ITPRID2 (Protein ITPRID2) in Homo sapiens [P28290] (entries 1 to 223 of 671)

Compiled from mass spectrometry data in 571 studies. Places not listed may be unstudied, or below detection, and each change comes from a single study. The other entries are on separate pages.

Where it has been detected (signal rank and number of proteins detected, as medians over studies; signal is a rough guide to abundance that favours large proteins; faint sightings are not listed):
• iPSC-derived retinal pigment epithelium  #500 of 7600 (1 study)
• MCF7 and T47D cells  #530 of 7400 (1 study)
• LNCaP AI cells  #540 of 6700 (1 study)
• SUIT-2.028 cells  #290 of 1700 (1 study)
• MD55A3 cells  #760 of 7700 (1 study)
• SU.86.86 cells  #820 of 7900 (1 study)
• HCT116 cells  #720 of 5300 (31 studies, middle half 430 to 1100)
• Hep3B2.1-7 cells  #850 of 6600 (1 study)
• CHP-212 cells  #460 of 1900 (1 study)
• K029A cells  #930 of 6600 (1 study)
• LS1034 cells  #1100 of 7900 (1 study)
• NCI-H1568 cells  #1100 of 7200 (1 study)
• SNU-423 cells  #1000 of 6600 (1 study)
• RERF-LC-KJ cells  #720 of 3300 (1 study)
• ARPE-19 cells  #1200 of 8300 (1 study)
• HCT-15 cells  #1000 of 5900 (2 studies, 790 to 1200)
• TIG-3 cells  #1100 of 6700 (1 study)
• N/TERT-1 keratinocytes  #1100 of 6900 (1 study)
• kidney tubular epithelial cells  #1400 of 9200 (1 study)
• LM2 cells  #1200 of 7400 (1 study)
• BT-20 cells  #1300 of 8100 (1 study)
• AsPC-1 cells  #920 of 4000 (3 studies, 700 to 970)
• 1321N1 cells  #1500 of 11000 (1 study)
• Panc 10.05 cells  #1100 of 5500 (1 study)
• kidney tubulointerstitium  #1300 of 6800 (1 study)
• 1BR3-hTERT cells  #1400 of 7400 (1 study)
• metastatic pancreatic ductal adenocarcinoma tumor  #1400 of 7000 (1 study)
• MDA-MB-231-LM2 cells  #1300 of 5600 (1 study)
• Calu-3 cells (Homo sapiens with Severe acute respiratory syndrome coronavirus 2)  #1500 of 7400 (4 studies, 1100 to 2800)
• HFFF2 cells  #1400 of 6700 (1 study)
• proximal tubular epithelial cells  #1400 of 6400 (1 study)
• THP-1 macrophages (Homo sapiens with Vaccinia virus)  #1500 of 7200 (1 study)
• fibroblasts (Homo sapiens with Murine respirovirus)  #1500 of 7300 (1 study)
• SUIT-2 cells  #860 of 2300 (2 studies, 730 to 980)
• tumor pericytes  #1400 of 5600 (1 study)
• mesangial cells  #1500 of 6800 (1 study)
• HPAC cells  #1200 of 4300 (2 studies, 1100 to 1300)
• SNU-C5 cells (Homo sapiens with Escherichia coli)  #1800 of 9100 (1 study)
• KBM-7 cells  #1600 of 7500 (1 study)
• organotypic epidermis  #1600 of 6700 (1 study)
• ABC-1 cells  #1100 of 3300 (1 study)
• SK-MEL-28 cells  #2000 of 11000 (1 study)
• fibroblasts  #1700 of 7300 (3 studies, 1500 to 3300)
• umbilical vein endothelial cells  #1500 of 5900 (3 studies, 1400 to 3000)
• colon cancer cells  #1500 of 6100 (1 study)
• iPSC-derived midbrain progenitor cells  #1600 of 6700 (1 study)
• dermal microvascular endothelial cells  #1700 of 6700 (2 studies, 1500 to 1800)
• iPSC-derived endothelial cells  #1700 of 6700 (1 study)
• SNU-C5 cells  #1800 of 8000 (1 study)
• blood platelets  #1300 of 3700 (2 studies, 880 to 1600)
• kidney tubules  #1500 of 5000 (1 study)
• urothelial cells  #1900 of 7500 (1 study)
• liver sinusoidal endothelial cells  #1800 of 6800 (1 study)
• HSC-6 cells  #1300 of 3200 (1 study)
• CFPAC-1 cells  #1100 of 2200 (2 studies, 830 to 1300)
• lung endothelial cells  #2100 of 8500 (1 study)
• PSN1 cells  #2100 of 8900 (1 study)
• BT12 cells  #1100 of 2400 (1 study)
• urothelial cells (Homo sapiens with BK polyomavirus)  #2000 of 7500 (1 study)
• NUGC-4 cells  #1100 of 2300 (1 study)
• SNU-387 cells  #1900 of 6300 (2 studies, 460 to 3300)
• kidney endothelial cells  #2200 of 8500 (1 study)
• retinal pigment epithelium  #2000 of 7100 (1 study)
• lung microvascular endothelial cells  #1600 of 4600 (1 study)
• hTERT RPE-1 cells  #2000 of 7100 (3 studies, 1200 to 3900)
• Calu-3 cells  #2100 of 7400 (2 studies, 1400 to 2900)
• RD cells  #2200 of 7700 (2 studies, 1800 to 2500)
• foreskin fibroblasts  #2300 of 9000 (1 study)
• valve interstitial cells  #2200 of 7600 (1 study)
• skin fibroblasts  #2000 of 6500 (2 studies, 1900 to 2200)
• endothelial cells  #1300 of 2700 (2 studies, 570 to 2000)
• BJ-5ta cells  #2000 of 6400 (1 study)
• LNCaP cells  #2000 of 6100 (6 studies, 170 to 4100)
• RCC4 cells  #2000 of 6300 (1 study)
• epidermal keratinocytes  #1500 of 3400 (2 studies, 1300 to 1600)
• WM239A cells  #2100 of 7200 (1 study)
• luminal progenitor cells  #2000 of 5800 (1 study)
• trophoblast stem cells  #1700 of 4400 (1 study)
• hCMEC/D3 cells  #1900 of 5500 (2 studies, 860 to 3000)
• SW1990 cells  #2200 of 7000 (1 study)
• LS180 cells  #2700 of 11000 (1 study)
• HFFF-TERT fibroblasts  #2200 of 6900 (2 studies, 1500 to 2800)
• myotubes  #1800 of 4800 (1 study)
• brain microvascular endothelial cells  #1900 of 5300 (3 studies, 1500 to 2900)
• A549-hACE2 cells (Homo sapiens with Severe acute respiratory syndrome coronavirus 2)  #2200 of 6700 (1 study)
• MDA-MB-435 cells  #1200 of 2000 (1 study)
• hepatocytes  #1800 of 4500 (5 studies, 1400 to 2600)
• OE33 cells  #1800 of 4600 (2 studies, 1600 to 2000)
• A549-hACE2 cells  #2200 of 6700 (1 study)
• colon goblet cells  #2200 of 6800 (1 study)
• EGI-1 cells  #2000 of 5800 (1 study)
• pericytes (Homo sapiens with Severe acute respiratory syndrome coronavirus 2)  #2200 of 6500 (1 study)
• tumor  #2100 of 6200 (1 study)
• SCC-25 cells  #1500 of 3300 (1 study)
• skeletal muscle fibers  #1500 of 3200 (1 study)
• HT-1080 cells  #2100 of 6200 (4 studies, 1600 to 2800)
• low-grade serous ovarian carcinoma cell lines  #2000 of 5500 (1 study)
• MRC-5 cells (Homo sapiens with Simian adenovirus Y25 with Severe acute respiratory syndrome coronavirus 2)  #2100 of 5900 (1 study)
• AGS cells  #2000 of 5300 (3 studies, 1300 to 3700)
• enteroids  #2200 of 6300 (1 study)
• HPAF-II cells  #1900 of 4900 (1 study)
• Hs 578T cells  #2100 of 5600 (2 studies, 1600 to 2600)
• SW620 cells  #2300 of 6800 (3 studies, 1900 to 2600)
• lentoid bodies  #2600 of 8700 (1 study)
• skin  #2000 of 5000 (4 studies, 1100 to 3500)
• kidney cortex  #2200 of 6200 (1 study)
• HFFF-TERT fibroblasts (Homo sapiens with Vaccinia virus)  #2400 of 6900 (2 studies, 1700 to 3100)
• A549 cells (Homo sapiens with Severe acute respiratory syndrome coronavirus 2)  #2200 of 6000 (2 studies, 1500 to 2900)
• HFFF2 cells (Homo sapiens with Human betaherpesvirus 5)  #2400 of 6800 (1 study)
• cardiac endothelial cells  #2600 of 8400 (1 study)
• HBLAK cells  #1400 of 2400 (1 study)
• pericytes (Homo sapiens with Human immunodeficiency virus 1 with Severe acute respiratory syndrome coronavirus 2)  #2300 of 6500 (1 study)
• cancer cell lines  #2400 of 6600 (1 study)
• A375 cells  #2300 of 6000 (12 studies, middle half 1900 to 2800)
• A-498 cells  #2500 of 7400 (1 study)
• Capan-2 cells  #2000 of 4900 (1 study)
• coronary artery endothelial cells  #2000 of 4800 (2 studies, 1500 to 2500)
• gastric cancer cell lines  #2500 of 7500 (1 study)
• colon organoids  #2500 of 7500 (1 study)
• exocrine pancreas  #2200 of 5800 (2 studies, 2200 to 2300)
• cultured breast cell line  #2500 of 6900 (1 study)
• brain endothelial cells  #2700 of 8500 (1 study)
• pericytes  #2400 of 6500 (1 study)
• Caco-2 cells  #2500 of 6800 (3 studies, 1700 to 2700)
• amnion  #1400 of 2100 (1 study)
• MRC-5 cells  #2300 of 5900 (1 study)
• HCCLM3 cells  #2300 of 5800 (1 study)
• bronchial epithelial cells (Homo sapiens with Severe acute respiratory syndrome-related coronavirus)  #2200 of 5400 (1 study)
• aortic endothelial cells  #2400 of 6100 (2 studies, 1900 to 2800)
• renal proximal tubular epithelial cells  #2700 of 7500 (1 study)
• epidermis of skin equivalent  #1900 of 3700 (1 study)
• bronchial epithelial cells (Homo sapiens with Severe acute respiratory syndrome coronavirus 2)  #2200 of 5400 (1 study)
• Flp-In T-REx 293 cells  #2800 of 8300 (1 study)
• intestinal organoid monolayers (Homo sapiens with microbial community)  #2500 of 6300 (1 study)
• dermal lymphatic endothelial cells  #2100 of 4600 (1 study)
• ovarian clear cell carcinoma cells  #2400 of 6100 (1 study)
• iPSC-derived neural cells  #2800 of 8300 (1 study)
• pancreatic tumor  #2800 of 8200 (2 studies, 2600 to 3100)
• MCF7 cells  #2500 of 6400 (13 studies, middle half 1400 to 2800)
• SK-OV-3 cells  #1700 of 2900 (1 study)
• T24 cells  #2800 of 7700 (2 studies, 2500 to 3100)
• HUVEC  #2500 of 6500 (5 studies, 1100 to 3600)
• bronchial epithelial cells  #2300 of 5500 (1 study)
• RMG-1 cells  #1600 of 2500 (1 study)
• T-REx-293 cells  #3000 of 8900 (1 study)
• renal proximal tubular epithelial cells (Homo sapiens with BK polyomavirus)  #2800 of 7500 (1 study)
• mesenchymal stem cells  #2700 of 6900 (2 studies, 2000 to 3300)
• BxPC-3 cells  #1900 of 3400 (2 studies)
• NCI-H292 cells  #2500 of 6000 (1 study)
• endothelial colony forming cells  #2900 of 8300 (1 study)
• MDA-MB-231 cells  #2500 of 6000 (18 studies, middle half 2100 to 3100)
• U251 cells  #2400 of 5400 (3 studies, 2000 to 3200)
• platelets  #1900 of 3500 (4 studies, 1500 to 2300)
• A549-ACE2 cells (Homo sapiens with Severe acute respiratory syndrome coronavirus 2)  #2600 of 6300 (1 study)
• Ewing sarcoma cells  #2800 of 7300 (1 study)
• esophagus  #2500 of 5800 (3 studies, 550 to 3700)
• liver spheroids  #2500 of 5900 (1 study)
• liver endothelial cells  #3000 of 8400 (1 study)
• prostate tumor orthograft (Homo sapiens with Mus musculus)  #1800 of 3000 (1 study)
• MCF10A cells  #2800 of 7200 (5 studies, 1500 to 3600)
• neural stem cells  #3000 of 8400 (2 studies, 2000 to 4100)
• cultured cancer cells  #3100 of 8300 (1 study)
• craniopharyngioma  #2400 of 5300 (1 study)
• keratinocytes  #2200 of 4400 (2 studies, 2200 to 2300)
• SCC13 cells  #2200 of 4400 (1 study)
• blood outgrowth endothelial cells  #3100 of 8300 (1 study)
• glioma stem cells  #3100 of 8500 (2 studies, 2200 to 4000)
• skin organoid epidermis  #2800 of 7100 (1 study)
• iPSC-derived myoblasts  #2600 of 5700 (1 study)
• A549-ACE2 cells  #2700 of 6300 (1 study)
• cervical squamous cell carcinoma cells  #2700 of 6300 (1 study)
• pancreatic tumor epithelium  #1900 of 3200 (1 study)
• HT-29 cells  #3100 of 8300 (4 studies, 1200 to 4000)
• exocrine pancreas parenchyma  #2600 of 5900 (1 study)
• KYSE-270 cells  #3100 of 8300 (1 study)
• pancreatic cancer cell lines  #2000 of 3500 (1 study)
• RC-K8 cells  #3100 of 7800 (1 study)
• SiHa cells (Homo sapiens with Human papillomavirus type 16)  #2200 of 3900 (1 study)
• lung adenocarcinoma cells  #2900 of 7100 (2 studies, 1300 to 4600)
• Panc-1 cells  #2800 of 6600 (5 studies, 1200 to 3500)
• intestinal epithelial cell monolayers  #2600 of 5500 (1 study)
• cancer-associated fibroblasts  #2900 of 6700 (2 studies, 1900 to 4000)
• HFF-1 cells  #3000 of 7200 (2 studies, 2900 to 3200)
• KGN cells  #2400 of 4600 (2 studies, 2000 to 2800)
• RKO cells  #3000 of 7000 (5 studies, 1900 to 3600)
• midbrain organoids  #2900 of 6300 (1 study)
• SK-HEP-1 cells  #2200 of 3600 (1 study)
• KM12SM cells  #3000 of 6700 (1 study)
• dental pulp stem cells  #2400 of 4400 (1 study)
• Caco-2 cells (Homo sapiens with Severe acute respiratory syndrome coronavirus 2)  #2600 of 5200 (3 studies, 1200 to 2800)
• colorectal cancer organoids  #2900 of 6300 (2 studies, 2000 to 3800)
• C3A cells  #2100 of 3400 (1 study)
• HaCaT cells  #3300 of 8400 (3 studies, 3300 to 3800)
• A549 cells  #3100 of 7200 (19 studies, middle half 2800 to 3900)
• HFFF-TERT fibroblasts (Homo sapiens with Human betaherpesvirus 5)  #3100 of 7000 (2 studies, 2900 to 3200)
• anterior lens capsule  #2700 of 5500 (1 study)
• BT-549 cells  #2800 of 5900 (2 studies, 2100 to 3600)
• DKFZ-BT66 cells  #2800 of 5700 (1 study)
• U-87 MG cells  #3300 of 7900 (2 studies, 3100 to 3500)
• HEK293 Flp-In cells  #3400 of 8400 (1 study)
• cholangiocytes  #3200 of 7500 (1 study)
• HMC3 cells  #3400 of 8100 (2 studies, 3300 to 3400)
• DKFZ-BT40 cells  #2800 of 5600 (1 study)
• U2OS cells  #3200 of 7400 (7 studies, 2000 to 4500)
• lung  #3500 of 8800 (3 studies, 2900 to 3600)
• kidney  #2500 of 4500 (3 studies, 2300 to 2900)
• stratum corneum  #2200 of 3500 (1 study)
• T47D cells  #2800 of 5600 (3 studies, 2300 to 3600)
• SK-BR-3 cells  #2800 of 5700 (2 studies, 2100 to 3600)
• subcutaneous adipose tissue  #2400 of 3900 (2 studies, 1500 to 3300)
• MDA-MB-468 cells  #3500 of 8200 (2 studies, 2100 to 4800)
• MEL202 R625G-DEG cells  #3400 of 7900 (1 study)
• lymphoma cell lines  #3700 of 9100 (1 study)
• testis  #2900 of 5700 (1 study)
• LM3 cells  #2800 of 5300 (1 study)
• OECM-1 cells  #3200 of 6700 (1 study)
• NCI-H929 cells  #3600 of 8500 (1 study)
• pancreatic islets  #2700 of 4700 (1 study)
• fibroblasts (Homo sapiens with Human betaherpesvirus 5)  #3200 of 6900 (1 study)
• synovial membrane  #3300 of 7000 (1 study)
• DLD-1 cells  #3500 of 7800 (4 studies, 1200 to 4900)
• THP-1 cells  #2800 of 5100 (5 studies, 1700 to 3200)
• HBEC3-KT cells  #2700 of 4600 (1 study)